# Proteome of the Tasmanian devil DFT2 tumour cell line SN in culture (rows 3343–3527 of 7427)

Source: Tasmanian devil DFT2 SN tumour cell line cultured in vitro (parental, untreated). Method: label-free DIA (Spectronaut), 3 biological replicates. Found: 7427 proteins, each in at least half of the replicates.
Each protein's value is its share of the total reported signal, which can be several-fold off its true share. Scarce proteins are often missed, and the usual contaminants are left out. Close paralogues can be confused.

| Rank | Symbol | Protein id | Protein | Share (ppm) |
| --- | --- | --- | --- | --- |
| 3343 | ORMDL1 | A0A7N4PU65 | ORM1-like protein | 24 |
| 3344 | LIG3 | A0A7N4P9Q6 | DNA ligase | 24 |
| 3345 | MTSS2 | G3VST3 | MTSS I-BAR domain containing 2 | 24 |
| 3346 | UTP18 | G3WM86 | UTP18 small subunit processome component | 24 |
| 3347 | FTL | G3VLR9 | Ferritin | 24 |
| 3348 | STK38L | A0A7N4NS21 | Serine/threonine kinase 38 like | 24 |
| 3349 | DIS3L2 | A0A7N4V3S6 | DIS3-like exonuclease 2 | 24 |
| 3350 | LONP2 | G3WSD5 | Lon protease homolog 2, peroxisomal | 24 |
| 3351 | BCCIP | A0A7N4PER4 | BRCA2 and CDKN1A-interacting protein | 24 |
| 3352 | TMEM30A | A0A7N4NV99 | Cell cycle control protein | 24 |
| 3353 | CLPB | A0A7N4NX40 | AAA+ ATPase domain-containing protein | 24 |
| 3354 | C2H9orf78 | A0A7N4P223 | Torsin family 1 member A | 24 |
| 3355 | TMTC4 | G3WJV2 | dolichyl-phosphate-mannose--protein mannosyltransferase | 24 |
| 3356 | CIAO3 | A0A7N4NYR8 | Cytosolic iron-sulfur assembly component 3 | 24 |
| 3357 | PIK3R1 | G3W1N3 | Phosphatidylinositol 3-kinase regulatory subunit alpha | 24 |
| 3358 | HIBADH | G3WS52 | 3-hydroxyisobutyrate dehydrogenase | 24 |
| 3359 | FAM76B | A0A7N4NSA1 | Family with sequence similarity 76 member B | 24 |
| 3360 | PPP1R2 | A0A7N4PDS0 | Protein phosphatase inhibitor 2 | 24 |
| 3361 | WASHC3 | G3VIX2 | WASH complex subunit 3 | 24 |
| 3362 | SRSF12 | A0A7N4PVB3 | Serine and arginine rich splicing factor 12 | 24 |
| 3363 | TBK1 | G3VY68 | TANK binding kinase 1 | 24 |
| 3364 | SCLY | G3VRN4 | Aminotransferase class V domain-containing protein | 24 |
| 3365 | COG6 | G3WG73 | Conserved oligomeric Golgi complex subunit 6 | 24 |
| 3366 | MRPL40 | G3W927 | Large ribosomal subunit protein mL40 | 24 |
| 3367 | CTTNBP2NL | A0A7N4PFS3 | CTTNBP2 N-terminal like | 24 |
| 3368 | TMLHE | G3VRL1 | Trimethyllysine dioxygenase, mitochondrial | 24 |
| 3369 | PKN2 | A0A7N4PAM0 | protein kinase C | 24 |
| 3370 | STX16 | A0A7N4V2Z2 | Syntaxin 16 | 24 |
| 3371 | EIF1AD | A0A7N4P7L4 | Probable RNA-binding protein EIF1AD | 24 |
| 3372 | RCBTB1 | A0A7N4NK69 | RCC1 and BTB domain containing protein 1 | 24 |
| 3373 | COX7A2L | A0A7N4V0S2 | Cytochrome c oxidase subunit 7A2 like | 24 |
| 3374 | CWC27 | G3VDF3 | CWC27 spliceosome associated cyclophilin | 24 |
| 3375 | MAP2 | A0A7N4NK80 | Microtubule-associated protein | 24 |
| 3376 | LOC111719883 | G3W2A2 | NADP-dependent oxidoreductase domain-containing protein | 24 |
| 3377 | GRK2 | A0A7N4PK58 | G protein-coupled receptor kinase | 24 |
| 3378 | MEPCE | A0A7N4Q203 | RNA methyltransferase | 23 |
| 3379 | ITGA9 | A0A7N4PPD3 | Integrin alpha-2 domain-containing protein | 23 |
| 3380 | G3VYQ3 | G3VYQ3 | fructose-bisphosphate aldolase | 23 |
| 3381 | A0A7N4P992 | A0A7N4P992 | Calponin-homology (CH) domain-containing protein | 23 |
| 3382 | C9orf64 | G3WXZ8 | Queuosine 5'-phosphate N-glycosylase/hydrolase | 23 |
| 3383 | ESF1 | G3VBE7 | ESF1 nucleolar pre-rRNA processing protein homolog | 23 |
| 3384 | MAPK6 | G3WXJ2 | mitogen-activated protein kinase | 23 |
| 3385 | GOPC | G3WJS0 | Golgi associated PDZ and coiled-coil motif containing | 23 |
| 3386 | TTC27 | G3W1V2 | Tetratricopeptide repeat protein 27 | 23 |
| 3387 | GPSM1 | A0A7N4PL84 | G protein signaling modulator 1 | 23 |
| 3388 | MAPRE3 | G3WE77 | Microtubule associated protein RP/EB family member 3 | 23 |
| 3389 | CASP9 | G3W7H0 | Caspase 9 | 23 |
| 3390 | TARBP2 | G3VY97 | RISC-loading complex subunit TARBP2 | 23 |
| 3391 | CDK17 | G3WMX5 | Cyclin dependent kinase 17 | 23 |
| 3392 | SCAF8 | A0A7N4P8G9 | SR-related CTD associated factor 8 | 23 |
| 3393 | PRUNE1 | A0A7N4Q1K8 | DHHA2 domain-containing protein | 23 |
| 3394 | PGS1 | A0A7N4PX17 | CDP-diacylglycerol--glycerol-3-phosphate 3-phosphatidyltransferase | 23 |
| 3395 | CLTB | A0A7N4NFR1 | Clathrin light chain | 23 |
| 3396 | PCLAF | A0A7N4NG79 | PCNA-associated factor | 23 |
| 3397 | NELFA | G3VUY5 | Negative elongation factor complex member A | 23 |
| 3398 | PALLD | A0A7N4V2W2 | Palladin, cytoskeletal associated protein | 23 |
| 3399 | MRPS18B | A0A7N4NGX3 | Small ribosomal subunit protein mS40 | 23 |
| 3400 | SAP130 | A0A7N4P2H3 | Sin3A associated protein 130 | 23 |
| 3401 | GRIPAP1 | G3VK02 | GRIP1 associated protein 1 | 23 |
| 3402 | ABCB8 | A0A7N4NIH6 | ATP binding cassette subfamily B member 8 | 23 |
| 3403 | TMEM11 | A0A7N4UXK3 | Transmembrane protein 11 | 23 |
| 3404 | SHOC2 | G3WBX1 | SHOC2 leucine rich repeat scaffold protein | 23 |
| 3405 | ASCC2 | A0A7N4PEL5 | Activating signal cointegrator 1 complex subunit 2 | 23 |
| 3406 | PSME4 | A0A7N4NHV8 | Proteasome activator subunit 4 | 23 |
| 3407 | IGSF11 | A0A7N4P8M0 | Immunoglobulin superfamily member 11 | 23 |
| 3408 | LOC100934912 | A0A7N4NQA1 | RRM domain-containing protein | 23 |
| 3409 | ITM2B | A0A7N4P3E9 | Integral membrane protein 2 | 23 |
| 3410 | A0A7N4NZK2 | A0A7N4NZK2 | Dystonin | 23 |
| 3411 | IGSF8 | G3W7B4 | Immunoglobulin superfamily member 8 | 23 |
| 3412 | SLC38A7 | G3WEB1 | Solute carrier family 38 member 7 | 23 |
| 3413 | DENND5A | G3X1X7 | DENN domain containing 5A | 23 |
| 3414 | ELP6 | G3VV31 | Elongator complex protein 6 | 23 |
| 3415 | HMGCL | A0A7N4NJG8 | Hydroxymethylglutaryl-CoA lyase, mitochondrial | 23 |
| 3416 | COMMD10 | A0A7N4PTJ2 | COMM domain containing 10 | 23 |
| 3417 | HSCB | A0A7N4PV44 | HscB mitochondrial iron-sulfur cluster cochaperone | 23 |
| 3418 | GCA | A0A7N4NKJ1 | Grancalcin | 23 |
| 3419 | CDCA8 | A0A7N4P603 | Cell division cycle associated 8 | 23 |
| 3420 | SMARCA1 | A0A7N4PUD5 | SWI/SNF related, matrix associated, actin dependent regulator of chromatin, subfamily a, member 1 | 23 |
| 3421 | SOX6 | A0A7N4PR31 | SRY-box transcription factor 6 | 23 |
| 3422 | ZNF609 | G3VN76 | Zinc finger protein 609 | 23 |
| 3423 | EFR3B | G3VHZ9 | EFR3 homolog B | 23 |
| 3424 | ERCC3 | G3VZG5 | General transcription and DNA repair factor IIH helicase subunit XPB | 23 |
| 3425 | ECHDC1 | A0A7N4V2J7 | Ethylmalonyl-CoA decarboxylase 1 | 23 |
| 3426 | PATL1 | G3VP14 | PAT1 homolog 1, processing body mRNA decay factor | 23 |
| 3427 | ANKLE2 | G3W9E9 | Ankyrin repeat and LEM domain containing 2 | 23 |
| 3428 | RILPL1 | A0A7N4PI18 | Rab interacting lysosomal protein like 1 | 23 |
| 3429 | KCNA1 | A0A7N4PB12 | Potassium voltage-gated channel subfamily A member 1 | 23 |
| 3430 | A0A7N4PA22 | A0A7N4PA22 | Myosin motor domain-containing protein | 23 |
| 3431 | SPRYD7 | A0A7N4P3I8 | SPRY domain-containing protein 7 | 23 |
| 3432 | COG1 | G3WTB2 | Conserved oligomeric Golgi complex subunit 1 | 23 |
| 3433 | DOHH | G3W423 | Deoxyhypusine hydroxylase | 23 |
| 3434 | FIBP | A0A7N4PV01 | FGF1 intracellular binding protein | 23 |
| 3435 | FMC1 | A0A7N4PXB6 | Protein FMC1 homolog | 23 |
| 3436 | ITGA4 | G3WM33 | Integrin subunit alpha 4 | 23 |
| 3437 | CUX1 | G3W0Q6 | Homeobox protein cut-like | 23 |
| 3438 | MRPL54 | G3VI85 | Large ribosomal subunit protein mL54 | 23 |
| 3439 | KTI12 | A0A7N4V140 | KTI12 chromatin associated homolog | 23 |
| 3440 | BROX | A0A7N4V7B9 | BRO1 domain-containing protein BROX | 23 |
| 3441 | PRKAR1B | G3WA11 | Protein kinase cAMP-dependent type I regulatory subunit beta | 23 |
| 3442 | YPEL5 | A0A7N4NZB9 | Protein yippee-like | 23 |
| 3443 | SRGAP1 | A0A7N4V7D6 | SLIT-ROBO Rho GTPase activating protein 1 | 23 |
| 3444 | LOC111719513 | G3VJ12 | Serpin domain-containing protein | 23 |
| 3445 | NFIB | A0A7N4NL03 | Nuclear factor 1 | 23 |
| 3446 | ARHGAP18 | G3WWD2 | Rho GTPase activating protein 18 | 23 |
| 3447 | TBL2 | A0A7N4Q1P2 | Transducin beta like 2 | 23 |
| 3448 | KDM3B | A0A7N4UYS1 | Lysine-specific demethylase | 23 |
| 3449 | WDR70 | A0A7N4P7L0 | WD repeat domain 70 | 23 |
| 3450 | PTPN13 | G3W365 | Uncharacterized protein | 23 |
| 3451 | LOC100923433 | G3WUI0 | Flavin-containing monooxygenase | 23 |
| 3452 | PUS1 | G3WJ74 | Pseudouridine synthase 1 | 23 |
| 3453 | POLR3C | A0A7N4NTQ2 | DNA-directed RNA polymerase III subunit RPC3 | 23 |
| 3454 | VPS13A | G3VMP9 | Vacuolar protein sorting 13 homolog A | 23 |
| 3455 | MRPL3 | A0A7N4PQK5 | Large ribosomal subunit protein uL3m | 23 |
| 3456 | KATNB1 | A0A7N4P907 | Katanin p80 WD40 repeat-containing subunit B1 | 23 |
| 3457 | PARP2 | G3WJE9 | Poly [ADP-ribose] polymerase | 23 |
| 3458 | LOC100921588 | G3WBS0 | Septin | 23 |
| 3459 | SMPD1 | G3VUX4 | Sphingomyelin phosphodiesterase | 23 |
| 3460 | LGI4 | A0A7N4NYA7 | Leucine rich repeat LGI family member 4 | 23 |
| 3461 | MYL9 | A0A7N4PIN1 | Myosin light chain 9 | 23 |
| 3462 | KCTD10 | A0A7N4P055 | Potassium channel tetramerisation-type BTB domain-containing protein | 23 |
| 3463 | STK24 | A0A7N4PLR0 | Serine/threonine kinase 24 | 22 |
| 3464 | FARS2 | A0A7N4P788 | phenylalanine--tRNA ligase | 22 |
| 3465 | ATG5 | A0A7N4P876 | Autophagy protein 5 | 22 |
| 3466 | IBA57 | A0A7N4PPH8 | Iron-sulfur cluster assembly factor IBA57 | 22 |
| 3467 | LOC100925190 | A0A7N4NIG8 | Phosphoglycerate kinase | 22 |
| 3468 | RHBDD2 | A0A7N4PZ97 | Rhomboid domain containing 2 | 22 |
| 3469 | CHAF1A | G3VAZ2 | Chromatin assembly factor 1 subunit A | 22 |
| 3470 | PHKG1 | A0A7N4PKG8 | phosphorylase kinase | 22 |
| 3471 | TP53BP1 | G3WIL4 | Tumor protein p53 binding protein 1 | 22 |
| 3472 | KCNV2 | A0A7N4NGA3 | Potassium voltage-gated channel modifier subfamily V member 2 | 22 |
| 3473 | ERAL1 | G3WQF8 | GTPase Era, mitochondrial | 22 |
| 3474 | BORCS6 | A0A7N4PPK1 | BLOC-1 related complex subunit 6 | 22 |
| 3475 | ASAP3 | G3W596 | ArfGAP with SH3 domain, ankyrin repeat and PH domain 3 | 22 |
| 3476 | SNX24 | G3WCU4 | Sorting nexin 24 | 22 |
| 3477 | TOX4 | G3W4A0 | TOX high mobility group box family member 4 | 22 |
| 3478 | TMEM161B | A0A7N4PTI4 | Transmembrane protein 161B | 22 |
| 3479 | C7orf50 | A0A7N4PRZ7 | Chromosome 7 open reading frame 50 | 22 |
| 3480 | LOC111719270 | A0A7N4P6J4 | Cytochrome c oxidase subunit | 22 |
| 3481 | NELFE | A0A7N4PGT9 | Negative elongation factor E | 22 |
| 3482 | A0A7N4NQZ7 | A0A7N4NQZ7 | Thioredoxin-like fold domain-containing protein | 22 |
| 3483 | SFMBT2 | A0A7N4PUK6 | Scm like with four mbt domains 2 | 22 |
| 3484 | ATP13A3 | A0A7N4PZY1 | Polyamine-transporting ATPase 13A3 | 22 |
| 3485 | EIF2AK3 | G3VX69 | Eukaryotic translation initiation factor 2 alpha kinase 3 | 22 |
| 3486 | STAM2 | A0A7N4PCK6 | Signal transducing adaptor molecule 2 | 22 |
| 3487 | KIF13B | G3WRY6 | Kinesin family member 13B | 22 |
| 3488 | DPP8 | G3WIH7 | Dipeptidyl peptidase 8 | 22 |
| 3489 | STK39 | G3WL88 | non-specific serine/threonine protein kinase | 22 |
| 3490 | KCTD12 | A0A7N4P3N9 | Potassium channel tetramerization domain containing 12 | 22 |
| 3491 | SVIL | A0A7N4PEZ6 | HP domain-containing protein | 22 |
| 3492 | LOC100930545 | G3VNY2 | Caspase 6 | 22 |
| 3493 | VPS72 | G3WLG7 | Vacuolar protein sorting-associated protein 72 homolog | 22 |
| 3494 | TRAPPC8 | A0A7N4PWD7 | Trafficking protein particle complex subunit 8 | 22 |
| 3495 | A0A7N4PB03 | A0A7N4PB03 | Coiled-coil serine rich protein 2 | 22 |
| 3496 | WDR37 | A0A7N4NIP0 | WD repeat domain 37 | 22 |
| 3497 | CROT | A0A7N4PBK0 | Choline/carnitine acyltransferase domain-containing protein | 22 |
| 3498 | SZRD1 | A0A7N4NZB7 | SUZ domain-containing protein 1 | 22 |
| 3499 | SCAMP1 | G3WX16 | Secretory carrier-associated membrane protein | 22 |
| 3500 | PTDSS1 | G3VVR3 | Phosphatidylserine synthase | 22 |
| 3501 | SYNPO | A0A7N4Q1T1 | Synaptopodin | 22 |
| 3502 | DVL3 | A0A7N4PJ30 | Dishevelled segment polarity protein 3 | 22 |
| 3503 | NCOR2 | A0A7N4V674 | Nuclear receptor corepressor 2 | 22 |
| 3504 | GEMIN8 | A0A7N4NXY5 | Gem nuclear organelle associated protein 8 | 22 |
| 3505 | HGH1 | G3VYZ2 | Protein HGH1 homolog | 22 |
| 3506 | KIF3A | A0A7N4UZK6 | Kinesin-like protein | 22 |
| 3507 | MRPL38 | A0A7N4PLI4 | Mitochondrial ribosomal protein L38 | 22 |
| 3508 | MED1 | G3WTX2 | Mediator of RNA polymerase II transcription subunit 1 | 22 |
| 3509 | TPP1 | G3W6M3 | Tripeptidyl-peptidase 1 | 22 |
| 3510 | BIRC6 | A0A7N4V008 | Baculoviral IAP repeat containing 6 | 22 |
| 3511 | TRRAP | G3VB09 | Transformation/transcription domain associated protein | 22 |
| 3512 | NCK1 | G3VW66 | Cytoplasmic protein | 22 |
| 3513 | TBCE | G3WPN9 | Tubulin-specific chaperone E | 22 |
| 3514 | IMPDH | G3WXU5 | Inosine-5'-monophosphate dehydrogenase | 22 |
| 3515 | TLE3 | A0A7N4PMD6 | TLE family member 3, transcriptional corepressor | 22 |
| 3516 | SERF2 | A0A7N4V2S5 | Small EDRK-rich factor 2 | 22 |
| 3517 | GABPB2 | A0A7N4PN32 | GA binding protein transcription factor subunit beta 2 | 22 |
| 3518 | NMD3 | G3WTZ6 | 60S ribosomal export protein NMD3 | 22 |
| 3519 | DNAJC1 | A0A7N4PG70 | DnaJ heat shock protein family (Hsp40) member C1 | 22 |
| 3520 | DGKA | G3W1Q3 | Diacylglycerol kinase | 22 |
| 3521 | CHMP7 | A0A7N4NWE2 | Charged multivesicular body protein 7 | 22 |
| 3522 | C2CD5 | A0A7N4PK23 | C2 calcium dependent domain containing 5 | 22 |
| 3523 | USP28 | A0A7N4PTR6 | Ubiquitin specific peptidase 28 | 22 |
| 3524 | TPBG | A0A7N4NI15 | Trophoblast glycoprotein | 22 |
| 3525 | RANBP9 | A0A7N4P3Q5 | RAN binding protein 9 | 22 |
| 3526 | RDH14 | A0A7N4V559 | Retinol dehydrogenase 14 | 22 |
| 3527 | PPIE | G3X115 | Peptidyl-prolyl cis-trans isomerase E | 22 |